**SLC25A10 (Mitochondrial dicarboxylate carrier) in Chlorocebus sabaeus [A0A0D9S4L8]**

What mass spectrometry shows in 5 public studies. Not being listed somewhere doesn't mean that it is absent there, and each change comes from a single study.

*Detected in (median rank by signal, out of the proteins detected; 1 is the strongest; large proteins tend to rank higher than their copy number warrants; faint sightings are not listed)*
COS-7 cells: rank 1200 of 7900 (1 study)
Vero E6 cells (Chlorocebus sabaeus with Severe acute respiratory syndrome coronavirus 2): rank 1500 of 4300 (4 studies, 940 to 2600)
Vero E6 cells: rank 1800 of 5100 (2 studies, 1500 to 2100)